Title: MGAL_10B035905 Sorting nexin-3 in Mytilus galloprovincialis [A0A8B6CN16]

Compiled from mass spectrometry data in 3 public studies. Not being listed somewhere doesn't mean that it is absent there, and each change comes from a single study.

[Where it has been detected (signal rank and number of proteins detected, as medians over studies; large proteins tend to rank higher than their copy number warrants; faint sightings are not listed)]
- gill [#930 of 3600 (1 study)]
- hemocytes [#620 of 1100 (1 study)]
- oocytes [#1700 of 2700 (1 study)]